Title: Plin1 Perilipin-1, Mus musculus [Q8CGN5]

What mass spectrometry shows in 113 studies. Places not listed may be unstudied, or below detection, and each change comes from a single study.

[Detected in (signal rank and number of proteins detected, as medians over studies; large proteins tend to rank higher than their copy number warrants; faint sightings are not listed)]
* gonadal white adipocytes [no. 13 of 7600 (1 study)]
* gonadal adipose tissue [no. 16 of 6400 (1 study)]
* subcutaneous white adipose tissue [no. 30 of 6100 (3 studies, 20 to 120)]
* adipose tissue [no. 40 of 6500 (1 study)]
* subcutaneous adipose tissue [no. 50 of 6200 (2 studies, 46 to 53)]
* epididymal white adipose tissue [no. 54 of 4800 (5 studies, 37 to 120)]
* visceral adipose tissue [no. 76 of 6300 (2 studies, 49 to 100)]
* brown adipose tissue [no. 89 of 4300 (11 studies, middle half 83 to 120)]
* gonadal white adipose tissue [no. 79 of 1000 (1 study)]
* 3T3-L1 adipocytes [no. 150 of 2200 (1 study)]
* skin [no. 520 of 5400 (2 studies, 500 to 530)]
* lymph node fibroblastic reticular cells [no. 400 of 2800 (1 study)]
* muscle [no. 500 of 3500 (2 studies, 450 to 540)]
* mammary xenograft tumor (Homo sapiens with Mus musculus) [no. 810 of 8100 (1 study)]
* aorta [no. 560 of 2800 (6 studies, 280 to 2800)]
* tendon [no. 660 of 3600 (1 study)]
* diaphragm [no. 890 of 6100 (1 study)]
* rectus femoris muscle [no. 610 of 2700 (1 study)]
* back skin [no. 720 of 3600 (1 study)]
* thoracic aorta [no. 800 of 4400 (2 studies, 150 to 1500)]
* sciatic nerve [no. 1000 of 6700 (4 studies, 730 to 1200)]
* submandibular gland [no. 900 of 3900 (1 study)]
* skeletal muscle [no. 1000 of 3700 (12 studies, middle half 940 to 1300)]
* thymus [no. 1500 of 7900 (2 studies, 610 to 2400)]
* cecum [no. 1300 of 4200 (1 study)]
* aortic root [no. 1100 of 2400 (1 study)]
* sublingual gland [no. 1300 of 3900 (1 study)]
* right atrium [no. 1600 of 5500 (2 studies, 1600 to 1700)]
* synovial fluid [no. 980 of 2000 (1 study)]
* ear dermis [no. 1000 of 2000 (1 study)]
* bone marrow [no. 2100 of 7600 (2 studies, 1900 to 2200)]
* paw skin [no. 2000 of 6900 (2 studies, 1800 to 2200)]
* ovary [no. 2100 of 6900 (2 studies)]
* soleus muscle [no. 1800 of 4500 (6 studies, 460 to 2800)]
* quadriceps muscle [no. 1900 of 4700 (2 studies, 1200 to 2700)]
* colon [no. 2000 of 4400 (4 studies, 630 to 3000)]
* gastrocnemius muscle [no. 1600 of 3000 (4 studies, 490 to 3600)]
* kidney (Mus musculus with Mouse kidney parvovirus) [no. 1400 of 2100 (1 study)]
* muscle-tendon junction [no. 1800 of 3400 (1 study)]
* heart left ventricle [no. 2500 of 5100 (1 study)]
* kidney [no. 2900 of 6300 (10 studies, middle half 1800 to 4000)]
* stomach [no. 3300 of 7700 (1 study)]
* lung [no. 3100 of 6300 (9 studies, middle half 1600 to 3700)]
* neuroblastoma tumor [no. 3600 of 8200 (2 studies, 2900 to 4300)]
* intestine [no. 3800 of 8000 (1 study)]
* spleen [no. 4200 of 8100 (5 studies, 3400 to 5300)]
* small intestine [no. 3400 of 5200 (1 study)]
* testis [no. 4400 of 8400 (3 studies, 2500 to 6100)]
* pancreas [no. 4200 of 7400 (2 studies, 3800 to 4600)]
* microglia [no. 3900 of 6300 (1 study)]

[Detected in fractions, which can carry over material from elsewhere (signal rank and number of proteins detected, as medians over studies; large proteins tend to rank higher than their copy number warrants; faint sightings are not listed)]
* 3T3-L1 adipocytes, lipid droplets [no. 2 of 34 (1 study)]
* gonadal white adipocytes, culture medium [no. 150 of 6900 (1 study)]
* blood serum, chylomicrons [no. 53 of 320 (1 study)]
* adipocytes, extracellular vesicles [no. 130 of 1800 (1 study)]
* brown adipose tissue, mitochondria [no. 120 of 1200 (5 studies, 72 to 220)]
* blood serum, LDL [no. 110 of 400 (1 study)]
* skeletal muscle, integral membranes [no. 190 of 1100 (1 study)]
* brown adipocytes, mitochondria [no. 420 of 3200 (1 study)]
* urinary bladder, integral membranes [no. 330 of 1800 (1 study)]
* blood serum, VLDL [no. 240 of 960 (1 study)]
* heart, membranes [no. 620 of 4900 (1 study)]
* kidney, nuclear extract [no. 1500 of 7200 (1 study)]

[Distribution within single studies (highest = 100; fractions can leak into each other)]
* kidney 100, brain 29, liver 21
* gonadal adipose tissue 100, subcutaneous white adipose tissue 92, skeletal muscle 2, small intestine 1, down to kidney 1
* sciatic nerve 100, paw skin 24, dorsal root ganglion 4

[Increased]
* obese vs lean mice, SEC-isolated AdEVs, in adipocyte-derived extracellular vesicles from epididymal white adipose tissue of male C57BL/6J mice, isolated by size-exclusion chromatography: 1.8x (n=4)
* angiotensin II infusion vs saline, in aorta segments of adult male Ldlr-/- mice: 2x (n=48)
* high-fat diet vs regular chow diet, 6 months, in aorta of Ldlr-deficient mice: 1.6x (n=4)
* adenine-induced chronic kidney disease vs control diet, both vehicle-treated, in tibial bone marrow of adult male C57BL/6JCrl mice: 2.4x (n=5)
* 12 weeks high-fat diet vs chow diet, in wild type, in brown adipose tissue of mice: 1.3x (n=4)
* 14-week-old vs 4-week-old females, in sciatic nerve of C57BL/6J mice: 2.5x (n=3)
* cligosiban vs vehicle gel, both with imiquimod, in back skin of adult mice: 1.6x (n=6)
* cold (5 °C) vs thermoneutral (30 °C), 3 weeks, in subcutaneous white adipose tissue of male C57BL/6J mice: 1.5x (n=5)

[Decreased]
* Lactobacillus reuteri lysate vs untreated, day 8 of differentiation, in 3T3-L1 adipocytes differentiated in culture: 3.6x (n=4)
* bispecific anti-sclerostin/DKK1 antibody vs vehicle, in chronic kidney disease mice, in tibial bone marrow of adult male C57BL/6JCrl mice: 3.3x (n=5)
* cold (6 °C) for 24 h vs thermoneutrality (30 °C), in crude mitochondrial fraction from brown adipose tissue of adult mice: 2.1x (n=3)
* cold (6 °C) for 3 days vs thermoneutrality (30 °C), in crude mitochondrial fraction from brown adipose tissue of adult mice: 2.8x (n=3)
* cold (6 °C) for 7 days vs thermoneutrality (30 °C), in crude mitochondrial fraction from brown adipose tissue of adult mice: 2.2x (n=3)
* germ-free vs conventional microbiota, in cecum of adult female C57BL/6J mice: 3.2x (n=7)
* 8 weeks high-fat diet vs 8 weeks regular chow, in epididymal visceral white adipose tissue of mice: 5.5x (n=5)
* 4 weeks high-fat diet then 4 weeks chow vs 8 weeks regular chow, in epididymal visceral white adipose tissue of mice: 6.7x (n=5)
* RDEB vs wild type, 3-4 weeks old, in forepaws of mice: 2.2x (n=3)
* medium from Atg7 knockout adipocytes vs medium from wild type adipocytes, both on high-fat diet, in medium conditioned for 24 h by gonadal white adipose tissue adipocytes from high-fat-diet-fed mice: 2.5x (n=4)
* Pkp2 conditional knockout vs control, in right ventricle of mice: 1.5x (n=5)

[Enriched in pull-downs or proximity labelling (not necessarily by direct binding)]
* TurboID pull-down vs general negative control, in TurboID streptavidin pull-downs from mouse embryonic fibroblast cells: 63x (n=5)

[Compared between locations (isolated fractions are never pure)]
* kidney vs brain, in Mus musculus: 3.4x higher (n=2)
* kidney vs liver, ZT4, in Mus musculus nuclear extract: quantified only in Kidney ZT4 (n=3)
* kidney vs liver, ZT7, in Mus musculus nuclear extract: quantified only in Kidney ZT7 (n=3)
* kidney vs liver, ZT10, in Mus musculus nuclear extract: 6.9x higher (n=3)
* liver vs brain, in Mus musculus: 1.4x lower (n=2)
* lung vs liver, ZT7, in Mus musculus nuclear extract: quantified only in Lung ZT7 (n=3)
* lung vs liver, ZT10, in Mus musculus nuclear extract: 5.7x higher (n=3)
* tendon vs central muscle, in soleus muscle of mice, dissected into parts: 4x higher (n=4)
* tendon vs muscle-tendon junction, in soleus muscle of mice, dissected into parts: 5.8x higher (n=4)

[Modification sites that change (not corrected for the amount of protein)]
* S126 phosphorylation (Q8CGN5): BCNU and auranofin (2 h) vs untreated, both without insulin, in 3T3-L1 adipocytes differentiated in culture from fibroblasts: 2.9x higher (n=4)
* S126 phosphorylation (Q8CGN5): BCNU and auranofin (2 h) vs untreated, both stimulated with insulin, in 3T3-L1 adipocytes differentiated in culture from fibroblasts: 5.8x higher (n=4)
* S126 phosphorylation (Q8CGN5): insulin stimulation vs no insulin, both untreated, in 3T3-L1 adipocytes differentiated in culture from fibroblasts: 6.7x lower (n=4)
* S126 phosphorylation (Q8CGN5): LY2090314 (100 nM, 20 min) vs DMSO, in mouse 3T3-L1 adipocytes differentiated in culture: 21x lower (n=4)
* S126 phosphorylation (Q8CGN5): insulin (100 nM, 10 min) vs no insulin, in control cells, in mouse 3T3-L1 adipocytes differentiated in culture: 4.2x lower (n=6)
* S126 phosphorylation (Q8CGN5): insulin (100 nM, 10 min) vs no insulin, in dexamethasone-treated cells, in mouse 3T3-L1 adipocytes differentiated in culture: 2.6x lower (n=4)
* S126 phosphorylation (Q8CGN5): insulin (100 nM, 10 min) vs no insulin, in antimycin A-treated cells, in mouse 3T3-L1 adipocytes differentiated in culture: 2.2x lower (n=4)
* S130 phosphorylation (Q8CGN5): BCNU and auranofin (2 h) vs untreated, both without insulin, in 3T3-L1 adipocytes differentiated in culture from fibroblasts: 2.3x higher (n=4)
* S130 phosphorylation (Q8CGN5): BCNU and auranofin (2 h) vs untreated, both stimulated with insulin, in 3T3-L1 adipocytes differentiated in culture from fibroblasts: 2.9x higher (n=4)
* S130 phosphorylation (Q8CGN5): insulin stimulation vs no insulin, both untreated, in 3T3-L1 adipocytes differentiated in culture from fibroblasts: 1.9x lower (n=4)
* S130 phosphorylation (Q8CGN5): insulin (100 nM, 10 min) vs no insulin, in chronic insulin-treated cells, in mouse 3T3-L1 adipocytes differentiated in culture: 4x lower (n=4)
* S130 phosphorylation (Q8CGN5): insulin (100 nM, 10 min) vs no insulin, in MPQ-treated cells, in mouse 3T3-L1 adipocytes differentiated in culture: 1.8x lower (n=4)
* S130 phosphorylation (Q8CGN5): chronic insulin vs untreated, both insulin-stimulated, in mouse 3T3-L1 adipocytes differentiated in culture: 5.6x lower (n=4)
* S174 phosphorylation (Q8CGN5): BCNU and auranofin (2 h) vs untreated, both without insulin, in 3T3-L1 adipocytes differentiated in culture from fibroblasts: 2.8x higher (n=4)
* S174 phosphorylation (Q8CGN5): insulin (100 nM, 10 min) vs no insulin, in antimycin A-treated cells, in mouse 3T3-L1 adipocytes differentiated in culture: 2.2x higher (n=4)
* S174 phosphorylation (Q8CGN5): chronic insulin vs untreated, both insulin-stimulated, in mouse 3T3-L1 adipocytes differentiated in culture: 6.6x lower (n=4)
* S174 phosphorylation (Q8CGN5): dexamethasone vs untreated, both insulin-stimulated, in mouse 3T3-L1 adipocytes differentiated in culture: 1.8x lower (n=4)
* S174 phosphorylation (Q8CGN5): TNF vs untreated, both insulin-stimulated, in mouse 3T3-L1 adipocytes differentiated in culture: 2.5x lower (n=4)
* S174 phosphorylation (Q8CGN5): TNF vs untreated, both unstimulated, in mouse 3T3-L1 adipocytes differentiated in culture: 2.2x lower (n=4)
* S222 phosphorylation (Q8CGN5): insulin (100 nM, 10 min) vs no insulin, in dexamethasone-treated cells, in mouse 3T3-L1 adipocytes differentiated in culture: 1.6x lower (n=4)
* S410 phosphorylation (Q8CGN5): insulin stimulation vs no insulin, both untreated, in 3T3-L1 adipocytes differentiated in culture from fibroblasts: 3.9x lower (n=4)
* S410 phosphorylation (Q8CGN5): insulin (100 nM, 10 min) vs no insulin, in control cells, in mouse 3T3-L1 adipocytes differentiated in culture: 4.6x lower (n=6)
* S410 phosphorylation (Q8CGN5): insulin (100 nM, 10 min) vs no insulin, in TNF-treated cells, in mouse 3T3-L1 adipocytes differentiated in culture: 3.1x lower (n=4)
* S410 phosphorylation (Q8CGN5): insulin (100 nM, 10 min) vs no insulin, in MPQ-treated cells, in mouse 3T3-L1 adipocytes differentiated in culture: 4.3x lower (n=4)
* S410 phosphorylation (Q8CGN5): dexamethasone vs untreated, both insulin-stimulated, in mouse 3T3-L1 adipocytes differentiated in culture: 3.3x higher (n=4)
* S410 phosphorylation (Q8CGN5): antimycin A vs untreated, both insulin-stimulated, in mouse 3T3-L1 adipocytes differentiated in culture: 2.2x higher (n=4)
* S425 phosphorylation (Q8CGN5): chronic insulin vs untreated, both insulin-stimulated, in mouse 3T3-L1 adipocytes differentiated in culture: 3x lower (n=4)
* S425 phosphorylation (Q8CGN5): dexamethasone vs untreated, both insulin-stimulated, in mouse 3T3-L1 adipocytes differentiated in culture: 2.6x lower (n=4)
* S425 phosphorylation (Q8CGN5): dexamethasone vs untreated, both unstimulated, in mouse 3T3-L1 adipocytes differentiated in culture: 2.5x lower (n=4)
* S433 phosphorylation (Q8CGN5): insulin stimulation vs no insulin, both untreated, in 3T3-L1 adipocytes differentiated in culture from fibroblasts: 3x lower (n=4)
* S433 phosphorylation (Q8CGN5): insulin (100 nM, 10 min) vs no insulin, in control cells, in mouse 3T3-L1 adipocytes differentiated in culture: 2.7x lower (n=6)
* S433 phosphorylation (Q8CGN5): insulin (100 nM, 10 min) vs no insulin, in dexamethasone-treated cells, in mouse 3T3-L1 adipocytes differentiated in culture: 2.1x lower (n=4)
* S433 phosphorylation (Q8CGN5): insulin (100 nM, 10 min) vs no insulin, in TNF-treated cells, in mouse 3T3-L1 adipocytes differentiated in culture: 1.7x lower (n=4)
* S433 phosphorylation (Q8CGN5): insulin (100 nM, 10 min) vs no insulin, in MPQ-treated cells, in mouse 3T3-L1 adipocytes differentiated in culture: 2.3x lower (n=4); this study has 3 more such comparisons
* S439 phosphorylation (Q8CGN5): dexamethasone vs untreated, both insulin-stimulated, in mouse 3T3-L1 adipocytes differentiated in culture: 2x lower (n=4)
* S439 phosphorylation (Q8CGN5): dexamethasone vs untreated, both unstimulated, in mouse 3T3-L1 adipocytes differentiated in culture: 2.1x lower (n=4)
* S439 phosphorylation (Q8CGN5): TNF vs untreated, both unstimulated, in mouse 3T3-L1 adipocytes differentiated in culture: 1.9x lower (n=4)
* S442 phosphorylation (Q8CGN5): dexamethasone vs untreated, both insulin-stimulated, in mouse 3T3-L1 adipocytes differentiated in culture: 1.9x lower (n=4)
* S442 phosphorylation (Q8CGN5): TNF vs untreated, both insulin-stimulated, in mouse 3T3-L1 adipocytes differentiated in culture: 2.3x lower (n=4)
* S442 phosphorylation (Q8CGN5): dexamethasone vs untreated, both unstimulated, in mouse 3T3-L1 adipocytes differentiated in culture: 2.4x lower (n=4)
* S460 phosphorylation (Q8CGN5): chronic insulin vs untreated, both insulin-stimulated, in mouse 3T3-L1 adipocytes differentiated in culture: 5.4x lower (n=4)
* S460 phosphorylation (Q8CGN5): chronic insulin vs untreated, both unstimulated, in mouse 3T3-L1 adipocytes differentiated in culture: 4x lower (n=4)
* S460 phosphorylation (Q8CGN5): TNF vs untreated, both unstimulated, in mouse 3T3-L1 adipocytes differentiated in culture: 2x lower (n=4)
* S463 phosphorylation (Q8CGN5): BCNU and auranofin (2 h) vs untreated, both stimulated with insulin, in 3T3-L1 adipocytes differentiated in culture from fibroblasts: 3x higher (n=4)
* S492 phosphorylation (Q8CGN5): BCNU and auranofin (2 h) vs untreated, both stimulated with insulin, in 3T3-L1 adipocytes differentiated in culture from fibroblasts: 3x higher (n=4)
* S492 phosphorylation (Q8CGN5): insulin stimulation vs no insulin, both untreated, in 3T3-L1 adipocytes differentiated in culture from fibroblasts: 1.8x lower (n=4)
* S492 phosphorylation (Q8CGN5): insulin (100 nM, 10 min) vs no insulin, in chronic insulin-treated cells, in mouse 3T3-L1 adipocytes differentiated in culture: 2.7x lower (n=4)
* S492 phosphorylation (Q8CGN5): chronic insulin vs untreated, both insulin-stimulated, in mouse 3T3-L1 adipocytes differentiated in culture: 6x lower (n=4)
* S492 phosphorylation (Q8CGN5): TNF vs untreated, both insulin-stimulated, in mouse 3T3-L1 adipocytes differentiated in culture: 1.7x lower (n=4)
* S492 phosphorylation (Q8CGN5): dexamethasone vs untreated, both unstimulated, in mouse 3T3-L1 adipocytes differentiated in culture: 1.8x higher (n=4)
* S72 phosphorylation (Q8CGN5): 32 °C vs 37 °C, both in 350 mOsm/l medium, in quiescent primary lung fibroblasts from mice, grown to confluence in culture: 2.7x lower (n=2)
* S81 phosphorylation (Q8CGN5): insulin stimulation vs no insulin, both untreated, in 3T3-L1 adipocytes differentiated in culture from fibroblasts: 3.5x lower (n=4)
* S81 phosphorylation (Q8CGN5): insulin (100 nM, 10 min) vs no insulin, in control cells, in mouse 3T3-L1 adipocytes differentiated in culture: 4x lower (n=6)
* S81 phosphorylation (Q8CGN5): insulin (100 nM, 10 min) vs no insulin, in chronic insulin-treated cells, in mouse 3T3-L1 adipocytes differentiated in culture: 4.8x lower (n=4)
* S81 phosphorylation (Q8CGN5): insulin (100 nM, 10 min) vs no insulin, in TNF-treated cells, in mouse 3T3-L1 adipocytes differentiated in culture: 2.9x lower (n=4)
* S81 phosphorylation (Q8CGN5): insulin (100 nM, 10 min) vs no insulin, in MPQ-treated cells, in mouse 3T3-L1 adipocytes differentiated in culture: 4.9x lower (n=4); this study has 3 more such comparisons